**rpl4, 60S ribosomal protein L4, Xenopus tropicalis**

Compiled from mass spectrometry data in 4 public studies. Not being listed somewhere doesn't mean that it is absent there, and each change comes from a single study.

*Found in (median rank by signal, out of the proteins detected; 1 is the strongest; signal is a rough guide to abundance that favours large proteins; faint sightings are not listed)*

embryo | rank 54 of 1900 (1 study)
toe tip | rank 140 of 2300 (1 study)
back skin | rank 180 of 2100 (1 study)
toe tip with claw | rank 210 of 2100 (1 study)

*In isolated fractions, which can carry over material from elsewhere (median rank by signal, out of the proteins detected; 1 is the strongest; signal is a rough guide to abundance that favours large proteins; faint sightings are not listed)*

skin, stratum corneum | rank 160 of 1200 (1 study)

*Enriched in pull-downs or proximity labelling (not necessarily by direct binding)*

anti-HA immunoprecipitates from stage 8 Xenopus tropicalis embryos; HA-E2f1 pull-down vs control pull-down: 3.1-fold (n=2)